Helicobacter pylori metB – Cystathionine gamma-synthase

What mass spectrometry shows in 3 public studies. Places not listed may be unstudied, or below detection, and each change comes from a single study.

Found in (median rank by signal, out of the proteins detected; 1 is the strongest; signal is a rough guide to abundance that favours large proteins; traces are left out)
- cultured cells — rank 320 of 1100 (3 studies, 320 to 420)

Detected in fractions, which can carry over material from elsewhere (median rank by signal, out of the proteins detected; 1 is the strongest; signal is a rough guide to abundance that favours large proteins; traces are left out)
- cultured cells, shaving supernatant — rank 190 of 800 (1 study)

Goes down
- trypsin shaving vs no trypsin, 10 min, unfixed cells, in shaving supernatant of live Helicobacter pylori strain J99 cells: 1.7× (n=4)
- trypsin shaving vs no trypsin, 20 min, unfixed cells, in shaving supernatant of live Helicobacter pylori strain J99 cells: 2× (n=4)
- trypsin shaving vs no trypsin, 30 min, unfixed cells, in shaving supernatant of live Helicobacter pylori strain J99 cells: 1.8× (n=4)